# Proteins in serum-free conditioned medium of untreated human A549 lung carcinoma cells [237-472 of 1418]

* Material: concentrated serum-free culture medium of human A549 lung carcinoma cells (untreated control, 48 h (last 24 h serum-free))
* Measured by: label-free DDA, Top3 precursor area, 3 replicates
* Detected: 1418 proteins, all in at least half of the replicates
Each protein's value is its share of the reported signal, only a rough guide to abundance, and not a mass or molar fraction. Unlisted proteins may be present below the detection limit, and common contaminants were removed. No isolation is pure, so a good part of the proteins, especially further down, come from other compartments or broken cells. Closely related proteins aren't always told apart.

237. Small ribosomal subunit protein uS2 (RPSA) [0.055%, known location: cell membrane and cytoplasm]
238. Proliferation-associated protein 2G4 (PA2G4) [0.055%, known location: cytoplasm and nucleus]
239. 26S proteasome regulatory subunit 7 (PSMC2) [0.054%, known location: cytoplasm]
240. GTP-binding nuclear protein Ran (RAN) [0.054%, known location: nucleus and cytoplasm]
241. Hepatoma-derived growth factor (HDGF) [0.054%, known location: nucleus and cytoplasm]
242. Aspartate--tRNA ligase, cytoplasmic (DARS1) [0.054%, known location: cytoplasm and cytosol]
243. Cytosolic non-specific dipeptidase (CNDP2) [0.053%, known location: cytoplasm]
244. Transaldolase (TALDO1) [0.053%, known location: nucleus and cytoplasm]
245. Annexin A2 (ANXA2) [0.053%, known location: secreted and extracellular space]
246. 14-3-3 protein epsilon (YWHAE) [0.051%, known location: nucleus and cytoplasm]
247. Procollagen-lysine,2-oxoglutarate 5-dioxygenase 2 (PLOD2) [0.051%, known location: rough endoplasmic reticulum membrane]
248. Heterogeneous nuclear ribonucleoprotein D0 (HNRNPD) [0.05%, known location: nucleus and cytoplasm]
249. Dihydrolipoyl dehydrogenase, mitochondrial (DLD) [0.05%, known location: mitochondrion and nucleus]
250. T-complex protein 1 subunit delta (CCT4) [0.049%, known location: cytoplasm and melanosome]
251. Puromycin-sensitive aminopeptidase (NPEPPS) [0.049%, known location: cytoplasm and cytosol]
252. Brain acid soluble protein 1 (BASP1) [0.049%, known location: cell membrane and cell projection]
253. LIM and SH3 domain protein 1 (LASP1) [0.049%, known location: cytoplasm and cell cortex]
254. T-complex protein 1 subunit epsilon (CCT5) [0.049%, known location: cytoplasm and cytoskeleton]
255. Splicing factor 3B subunit 3 (SF3B3) [0.048%, known location: nucleus]
256. T-complex protein 1 subunit gamma (CCT3) [0.048%, known location: cytoplasm]
257. Contactin-1 (CNTN1) [0.048%, known location: cell membrane]
258. 26S proteasome non-ATPase regulatory subunit 2 (PSMD2) [0.048%]
259. Multifunctional procollagen lysine hydroxylase and glycosyltransferase LH3 (PLOD3) [0.048%, known location: rough endoplasmic reticulum and endoplasmic reticulum]
260. Procollagen C-endopeptidase enhancer 2 (PCOLCE2) [0.048%, known location: secreted]
261. Ras-related protein Rab-10 (RAB10) [0.048%, known location: cytoplasmic vesicle membrane and Golgi]
262. Testican-1 (SPOCK1) [0.047%, known location: secreted and extracellular space]
263. Proteasome subunit alpha type-4 (PSMA4) [0.047%, known location: cytoplasm and nucleus]
264. X-ray repair cross-complementing protein 6 (XRCC6) [0.047%, known location: nucleus and chromosome]
265. 14-3-3 protein sigma (SFN) [0.047%, known location: cytoplasm and nucleus]
266. Collagen alpha-1(IV) chain (COL4A1) [0.046%, known location: secreted and extracellular space]
267. Heat shock protein 105 kDa (HSPH1) [0.046%, known location: cytoplasm]
268. Protein S100-A6 (S100A6) [0.046%, known location: nucleus and cytoplasm]
269. Cysteine-rich motor neuron 1 protein (CRIM1) [0.046%, known location: secreted and cell membrane]
270. Keratin, type I cytoskeletal 19 (KRT19) [0.046%]
271. Collagen alpha-2(IV) chain (COL4A2) [0.046%, known location: secreted and extracellular space]
272. Galectin-1 (LGALS1) [0.046%, known location: secreted and extracellular space]
273. Serine protease HTRA1 (HTRA1) [0.046%, known location: cell membrane and secreted]
274. Talin-1 (TLN1) [0.045%, known location: cell projection and ruffle membrane]
275. Beta-hexosaminidase subunit alpha (HEXA) [0.045%, known location: lysosome]
276. Lysine--tRNA ligase (KARS1) [0.045%, known location: cytoplasm and cytosol]
277. Actin-related protein 2/3 complex subunit 1B (ARPC1B) [0.045%, known location: cytoplasm and cytoskeleton]
278. Cysteine and glycine-rich protein 1 (CSRP1) [0.045%, known location: nucleus]
279. Calpastatin (CAST) [0.045%]
280. 14-3-3 protein beta/alpha (YWHAB) [0.045%, known location: cytoplasm and melanosome]
281. Tsukushi (TSKU) [0.044%, known location: secreted]
282. Actin, alpha skeletal muscle (ACTA1) [0.044%, known location: cytoplasm and cytoskeleton]
283. Complement factor H (CFH) [0.044%, known location: secreted]
284. Aspartate aminotransferase, cytoplasmic (GOT1) [0.044%, known location: cytoplasm]
285. Coatomer subunit alpha (COPA) [0.044%, known location: cytoplasm and Golgi]
286. Thymosin beta-4 (TMSB4X) [0.043%, known location: cytoplasm and cytoskeleton]
287. RNA-binding protein FUS (FUS) [0.043%, known location: nucleus]
288. Proteasome subunit alpha type-5 (PSMA5) [0.043%, known location: cytoplasm and nucleus]
289. Cell cycle and apoptosis regulator protein 2 (CCAR2) [0.043%, known location: nucleus and cytoplasm]
290. Tyrosine-protein phosphatase non-receptor type substrate 1 (SIRPA) [0.043%, known location: membrane]
291. Neutral alpha-glucosidase AB (GANAB) [0.043%, known location: endoplasmic reticulum and Golgi]
292. Treacle protein (TCOF1) [0.043%, known location: nucleus and nucleolus]
293. Beta-hexosaminidase subunit beta (HEXB) [0.043%, known location: lysosome and cytoplasmic vesicle]
294. T-complex protein 1 subunit zeta (CCT6A) [0.042%, known location: cytoplasm]
295. Cystatin-C (CST3) [0.042%, known location: secreted]
296. Serine protease 23 (PRSS23) [0.041%, known location: secreted]
297. 14-3-3 protein theta (YWHAQ) [0.041%, known location: cytoplasm]
298. Histone-binding protein RBBP7 (RBBP7) [0.04%, known location: nucleus]
299. Large neutral amino acids transporter small subunit 1 (SLC7A5) [0.04%, known location: apical cell membrane and cell membrane]
300. C-1-tetrahydrofolate synthase, cytoplasmic (MTHFD1) [0.04%, known location: cytoplasm]
301. Eukaryotic translation initiation factor 3 subunit B (EIF3B) [0.04%, known location: cytoplasm and stress granule]
302. Protein arginine N-methyltransferase 1 (PRMT1) [0.04%, known location: nucleus and nucleoplasm]
303. Pre-mRNA-processing factor 19 (PRPF19) [0.039%, known location: nucleus and nucleoplasm]
304. Lupus La protein (SSB) [0.039%, known location: nucleus]
305. Quinone oxidoreductase PIG3 (TP53I3) [0.039%]
306. Activator of 90 kDa heat shock protein ATPase homolog 1 (AHSA1) [0.039%, known location: cytoplasm and cytosol]
307. Platelet-activating factor acetylhydrolase IB subunit beta (PAFAH1B1) [0.039%, known location: cytoplasm and cytoskeleton]
308. Nucleoside diphosphate kinase A (NME1) [0.038%, known location: cytoplasm and nucleus]
309. Alanine--tRNA ligase, cytoplasmic (AARS1) [0.038%, known location: cytoplasm and nucleus]
310. Eukaryotic translation initiation factor 3 subunit I (EIF3I) [0.038%, known location: cytoplasm]
311. Unconventional myosin-Ic (MYO1C) [0.038%, known location: cytoplasm and nucleus]
312. Proteasome subunit alpha type-2 (PSMA2) [0.038%, known location: cytoplasm and nucleus]
313. Collagen alpha-1(XVIII) chain (COL18A1) [0.038%, known location: secreted and extracellular space]
314. Fructose-bisphosphate aldolase C (ALDOC) [0.037%]
315. Deoxyribonuclease-2-alpha (DNASE2) [0.037%, known location: lysosome]
316. Proteasome subunit alpha type-3 (PSMA3) [0.037%, known location: cytoplasm and nucleus]
317. SUMO-activating enzyme subunit 2 (UBA2) [0.037%, known location: cytoplasm and nucleus]
318. AP-2 complex subunit mu (AP2M1) [0.037%, known location: cell membrane and membrane]
319. Golgi apparatus protein 1 (GLG1) [0.037%, known location: Golgi and cytoplasm]
320. Staphylococcal nuclease domain-containing protein 1 (SND1) [0.036%, known location: cytoplasm and nucleus]
321. UV excision repair protein RAD23 homolog B (RAD23B) [0.036%, known location: nucleus and cytoplasm]
322. Ubiquitin-like modifier-activating enzyme 1 (UBA1) [0.036%, known location: cytoplasm and mitochondrion]
323. Transforming growth factor beta-2 proprotein (TGFB2) [0.035%, known location: secreted and extracellular space]
324. Nuclear autoantigenic sperm protein (NASP) [0.035%, known location: cytoplasm and nucleus]
325. RuvB-like 2 (RUVBL2) [0.035%, known location: nucleus and nucleoplasm]
326. Gamma-enolase (ENO2) [0.034%, known location: cytoplasm and cell membrane]
327. Disintegrin and metalloproteinase domain-containing protein 10 (ADAM10) [0.034%, known location: cell membrane and Golgi]
328. Importin subunit beta-1 (KPNB1) [0.034%, known location: cytoplasm and nucleus]
329. Proteasome subunit beta type-4 (PSMB4) [0.034%, known location: cytoplasm and nucleus]
330. 14-3-3 protein gamma (YWHAG) [0.034%, known location: cytoplasm and cytosol]
331. Tubulin beta chain (TUBB) [0.034%, known location: cytoplasm and cytoskeleton]
332. Programmed cell death 6-interacting protein (PDCD6IP) [0.033%, known location: cytoplasm and cytosol]
333. NADP-dependent malic enzyme (ME1) [0.033%, known location: cytoplasm]
334. Spliceosome RNA helicase DDX39B (DDX39B) [0.033%, known location: nucleus and cytoplasm]
335. Small ribosomal subunit protein eS12 (RPS12) [0.033%, known location: cytoplasm and nucleus]
336. Mammalian ependymin-related protein 1 (EPDR1) [0.033%, known location: lysosome and secreted]
337. Cation-independent mannose-6-phosphate receptor (IGF2R) [0.033%, known location: Golgi and endosome membrane]
338. Gamma-glutamyl hydrolase (GGH) [0.033%, known location: secreted and extracellular space]
339. Coatomer subunit beta' (COPB2) [0.033%, known location: cytoplasm and cytosol]
340. Polypyrimidine tract-binding protein 1 (PTBP1) [0.033%, known location: nucleus]
341. Tropomyosin alpha-4 chain (TPM4) [0.033%, known location: cytoplasm and cytoskeleton]
342. Replication protein A 70 kDa DNA-binding subunit (RPA1) [0.033%, known location: nucleus and pml body]
343. Receptor-type tyrosine-protein phosphatase eta (PTPRJ) [0.033%, known location: cell membrane and cell projection]
344. Protein AHNAK2 (AHNAK2) [0.032%, known location: nucleus]
345. Ribonuclease inhibitor (RNH1) [0.032%, known location: cytoplasm and nucleus]
346. Small ribosomal subunit protein uS9 (RPS16) [0.032%, known location: cytoplasm and nucleus]
347. Drebrin-like protein (DBNL) [0.032%, known location: cytoplasm and cytoskeleton]
348. Serine/arginine-rich splicing factor 2 (SRSF2) [0.032%, known location: nucleus and nucleoplasm]
349. Ubiquitin carboxyl-terminal hydrolase 5 (USP5) [0.031%, known location: cytoplasm and stress granule]
350. CCHC-type zinc finger nucleic acid binding protein (CNBP) [0.031%, known location: nucleus and cytoplasm]
351. Transforming growth factor beta-1 proprotein (TGFB1) [0.031%, known location: secreted and extracellular space]
352. Heterogeneous nuclear ribonucleoprotein R (HNRNPR) [0.031%, known location: nucleus and microsome]
353. Tripeptidyl-peptidase 1 (TPP1) [0.031%, known location: lysosome and melanosome]
354. 26S proteasome regulatory subunit 4 (PSMC1) [0.031%, known location: cytoplasm and nucleus]
355. Amphiregulin (AREG) [0.031%, known location: membrane]
356. Vasorin (VASN) [0.031%, known location: membrane and secreted]
357. Threonine--tRNA ligase 1, cytoplasmic (TARS1) [0.03%, known location: cytoplasm]
358. Poly(rC)-binding protein 1 (PCBP1) [0.03%, known location: nucleus and cytoplasm]
359. Kinesin-1 heavy chain (KIF5B) [0.029%, known location: cytoplasm and cytoskeleton]
360. Protein transport protein Sec23A (SEC23A) [0.029%, known location: cytoplasmic vesicle and copii-coated vesicle membrane]
361. Coatomer subunit delta (ARCN1) [0.029%, known location: cytoplasm and Golgi]
362. Fibrillin-1 (FBN1) [0.029%, known location: secreted and extracellular space]
363. Tissue factor pathway inhibitor (TFPI) [0.029%, known location: secreted and microsome membrane]
364. Small ribosomal subunit protein eS1 (RPS3A) [0.029%, known location: cytoplasm and nucleus]
365. Plasma alpha-L-fucosidase (FUCA2) [0.029%, known location: secreted]
366. Cytoplasmic dynein 1 intermediate chain 2 (DYNC1I2) [0.029%, known location: cytoplasm and cytoskeleton]
367. Eukaryotic initiation factor 4A-I (EIF4A1) [0.029%, known location: cytoplasm and perinuclear region]
368. SUMO-activating enzyme subunit 1 (SAE1) [0.028%, known location: nucleus]
369. DNA repair nuclease/redox regulator APEX1 (APEX1) [0.028%, known location: nucleus and nucleolus]
370. Dipeptidyl peptidase 3 (DPP3) [0.028%, known location: cytoplasm and cytosol]
371. Thioredoxin-dependent peroxide reductase, mitochondrial (PRDX3) [0.028%, known location: mitochondrion and cytoplasm]
372. Proteasome subunit alpha type-1 (PSMA1) [0.028%, known location: cytoplasm and nucleus]
373. Arginine--tRNA ligase, cytoplasmic (RARS1) [0.028%, known location: cytoplasm and cytosol]
374. 26S proteasome regulatory subunit 8 (PSMC5) [0.027%, known location: cytoplasm and nucleus]
375. Sequestosome-1 (SQSTM1) [0.027%, known location: cytoplasmic vesicle and autophagosome]
376. Syntenin-1 (SDCBP) [0.027%, known location: cell junction and focal adhesion]
377. Phosphoglucomutase-1 (PGM1) [0.027%, known location: cytoplasm]
378. Adenylyl cyclase-associated protein 1 (CAP1) [0.027%, known location: cell membrane]
379. Kynureninase (KYNU) [0.026%, known location: cytoplasm and cytosol]
380. S-adenosylhomocysteine hydrolase-like protein 1 (AHCYL1) [0.026%, known location: endoplasmic reticulum and cytoplasm]
381. Non-POU domain-containing octamer-binding protein (NONO) [0.026%, known location: nucleus and nucleolus]
382. Large ribosomal subunit protein eL18 (RPL18) [0.026%, known location: cytoplasm and cytosol]
383. Aminopeptidase B (RNPEP) [0.026%, known location: secreted]
384. Aspartate aminotransferase, mitochondrial (GOT2) [0.026%, known location: mitochondrion and cell membrane]
385. RuvB-like 1 (RUVBL1) [0.025%, known location: nucleus and nucleoplasm]
386. N-acetylgalactosamine-6-sulfatase (GALNS) [0.025%, known location: lysosome]
387. ATP-dependent RNA helicase A (DHX9) [0.025%, known location: nucleus and nucleoplasm]
388. Cofilin-1 (CFL1) [0.025%, known location: nucleus and cytoplasm]
389. Quinone oxidoreductase (CRYZ) [0.025%, known location: cytoplasm]
390. BOS complex subunit NOMO2 (NOMO2) [0.025%, known location: endoplasmic reticulum]
391. Myosin light polypeptide 6 (MYL6) [0.025%]
392. HLA class I histocompatibility antigen, B alpha chain (HLA-B) [0.024%, known location: cell membrane and endoplasmic reticulum]
393. Leucine-rich repeat flightless-interacting protein 1 (LRRFIP1) [0.024%, known location: nucleus and cytoplasm]
394. Prothymosin alpha (PTMA) [0.024%, known location: nucleus]
395. Kinectin (KTN1) [0.024%, known location: endoplasmic reticulum]
396. Far upstream element-binding protein 1 (FUBP1) [0.024%, known location: nucleus]
397. Stress-70 protein, mitochondrial (HSPA9) [0.024%, known location: mitochondrion and nucleus]
398. Proteasome subunit alpha type-7 (PSMA7) [0.024%, known location: cytoplasm and nucleus]
399. Eukaryotic translation initiation factor 5A-1 (EIF5A) [0.024%, known location: cytoplasm and nucleus]
400. Ganglioside GM2 activator (GM2A) [0.023%, known location: lysosome]
401. Echinoderm microtubule-associated protein-like 4 (EML4) [0.023%, known location: cytoplasm and cytoskeleton]
402. Nucleoprotein TPR (TPR) [0.023%, known location: nucleus and nuclear pore complex]
403. 26S proteasome non-ATPase regulatory subunit 13 (PSMD13) [0.023%]
404. High mobility group protein HMG-I/HMG-Y (HMGA1) [0.023%, known location: nucleus and chromosome]
405. Interleukin enhancer-binding factor 2 (ILF2) [0.023%, known location: nucleus and nucleolus]
406. Coatomer subunit beta (COPB1) [0.023%, known location: cytoplasm and Golgi]
407. Glycogen phosphorylase, brain form (PYGB) [0.023%]
408. Large ribosomal subunit protein uL11 (RPL12) [0.023%, known location: cytoplasm]
409. Phosphoribosylformylglycinamidine synthase (PFAS) [0.023%, known location: cytoplasm]
410. Serine-threonine kinase receptor-associated protein (STRAP) [0.022%, known location: cytoplasm and nucleus]
411. DNA replication licensing factor MCM2 (MCM2) [0.022%, known location: nucleus and chromosome]
412. Tripeptidyl-peptidase 2 (TPP2) [0.022%, known location: cytoplasm and nucleus]
413. Nuclear ubiquitous casein and cyclin-dependent kinase substrate 1 (NUCKS1) [0.022%, known location: nucleus and chromosome]
414. Methionine--tRNA ligase, cytoplasmic (MARS1) [0.022%, known location: cytoplasm and cytosol]
415. UTP--glucose-1-phosphate uridylyltransferase (UGP2) [0.022%, known location: cytoplasm]
416. Glyoxalase domain-containing protein 4 (GLOD4) [0.022%, known location: mitochondrion]
417. Hypoxanthine-guanine phosphoribosyltransferase (HPRT1) [0.022%, known location: cytoplasm]
418. Small ribosomal subunit protein uS17 (RPS11) [0.022%, known location: cytoplasm and nucleus]
419. AP-2 complex subunit beta (AP2B1) [0.022%, known location: cell membrane and membrane]
420. Mitotic checkpoint protein BUB3 (BUB3) [0.022%, known location: nucleus and chromosome]
421. Rho GDP-dissociation inhibitor 1 (ARHGDIA) [0.021%, known location: cytoplasm]
422. DNA-dependent protein kinase catalytic subunit (PRKDC) [0.021%, known location: nucleus and nucleolus]
423. Septin-9 (SEPTIN9) [0.021%, known location: cytoplasm and cytoskeleton]
424. Large ribosomal subunit protein eL28 (RPL28) [0.021%, known location: cytoplasm]
425. Acylamino-acid-releasing enzyme (APEH) [0.021%, known location: cytoplasm]
426. Caldesmon (CALD1) [0.021%, known location: cytoplasm and cytoskeleton]
427. Protein disulfide-isomerase A6 (PDIA6) [0.021%, known location: endoplasmic reticulum and cell membrane]
428. Heterogeneous nuclear ribonucleoprotein H (HNRNPH1) [0.02%, known location: nucleus and nucleoplasm]
429. ADP-ribosyl cyclase/cyclic ADP-ribose hydrolase 2 (BST1) [0.02%, known location: cell membrane]
430. Lysosome-associated membrane glycoprotein 1 (LAMP1) [0.02%, known location: lysosome and endosome membrane]
431. Aldo-keto reductase family 1 member C2 (AKR1C2) [0.02%, known location: cytoplasm and cytosol]
432. Small ribosomal subunit protein eS8 (RPS8) [0.02%, known location: cytoplasm and membrane]
433. Eukaryotic initiation factor 4A-III (EIF4A3) [0.02%, known location: nucleus and cytoplasm]
434. Calcyclin-binding protein (CACYBP) [0.02%, known location: nucleus and cytoplasm]
435. ATP-dependent 6-phosphofructokinase, platelet type (PFKP) [0.02%, known location: cytoplasm]
436. Glutathione S-transferase P (GSTP1) [0.019%, known location: cytoplasm and mitochondrion]
437. Eukaryotic translation initiation factor 3 subunit C-like protein (EIF3CL) [0.019%, known location: cytoplasm]
438. N(4)-(beta-N-acetylglucosaminyl)-L-asparaginase (AGA) [0.019%, known location: lysosome]
439. Protein RCC2 (RCC2) [0.019%, known location: nucleus and nucleolus]
440. Basigin (BSG) [0.018%, known location: melanosome and cell membrane]
441. 26S proteasome non-ATPase regulatory subunit 1 (PSMD1) [0.018%]
442. Far upstream element-binding protein 2 (KHSRP) [0.018%, known location: nucleus and cytoplasm]
443. U1 small nuclear ribonucleoprotein 70 kDa (SNRNP70) [0.018%, known location: nucleus and nucleoplasm]
444. Apolipoprotein E (APOE) [0.018%, known location: secreted and extracellular space]
445. Large ribosomal subunit protein uL3 (RPL3) [0.018%, known location: nucleus and nucleolus]
446. Leukocyte elastase inhibitor (SERPINB1) [0.018%, known location: secreted and cytoplasm]
447. Cullin-associated NEDD8-dissociated protein 1 (CAND1) [0.018%, known location: cytoplasm and nucleus]
448. AP-1 complex subunit gamma-1 (AP1G1) [0.018%, known location: Golgi and cytoplasmic vesicle]
449. Receptor-type tyrosine-protein phosphatase kappa (PTPRK) [0.018%, known location: cell junction and adherens junction]
450. Keratin, type II cytoskeletal 7 (KRT7) [0.018%, known location: cytoplasm]
451. Phosphoglycerate mutase 1 (PGAM1) [0.018%]
452. Synaptic vesicle membrane protein VAT-1 homolog (VAT1) [0.017%, known location: cytoplasm and mitochondrion]
453. Transportin-1 (TNPO1) [0.017%, known location: cytoplasm and nucleus]
454. Apoptosis-inducing factor 1, mitochondrial (AIFM1) [0.017%, known location: mitochondrion and cytoplasm]
455. 26S proteasome non-ATPase regulatory subunit 11 (PSMD11) [0.017%, known location: nucleus and cytoplasm]
456. Ribosome-binding protein 1 (RRBP1) [0.017%, known location: endoplasmic reticulum]
457. Stress-induced-phosphoprotein 1 (STIP1) [0.017%, known location: cytoplasm and nucleus]
458. Ras-related protein Rab-1B (RAB1B) [0.017%, known location: cytoplasm and membrane]
459. Semaphorin-4B (SEMA4B) [0.017%, known location: membrane]
460. 26S proteasome non-ATPase regulatory subunit 3 (PSMD3) [0.017%]
461. Thioredoxin-like protein 1 (TXNL1) [0.017%, known location: cytoplasm and nucleus]
462. Histone H1.3 (H1-3) [0.017%, known location: nucleus and chromosome]
463. Carbonyl reductase [NADPH] 1 (CBR1) [0.017%, known location: cytoplasm]
464. Histone H3.3 (H3-3A) [0.017%, known location: nucleus and chromosome]
465. Ubiquitin carboxyl-terminal hydrolase 14 (USP14) [0.017%, known location: cytoplasm and cell membrane]
466. Eukaryotic translation initiation factor 2 subunit 1 (EIF2S1) [0.017%, known location: cytoplasm and stress granule]
467. AP-2 complex subunit alpha-1 (AP2A1) [0.017%, known location: cell membrane and membrane]
468. Large ribosomal subunit protein uL4 (RPL4) [0.016%, known location: cytoplasm]
469. Beta-1,3-galactosyl-O-glycosyl-glycoprotein beta-1,6-N-acetylglucosaminyltransferase 3 (GCNT3) [0.016%, known location: Golgi]
470. 26S proteasome non-ATPase regulatory subunit 12 (PSMD12) [0.016%]
471. Peroxiredoxin-4 (PRDX4) [0.016%, known location: cytoplasm and endoplasmic reticulum]
472. N-alpha-acetyltransferase 15, NatA auxiliary subunit (NAA15) [0.016%, known location: cytoplasm and nucleus]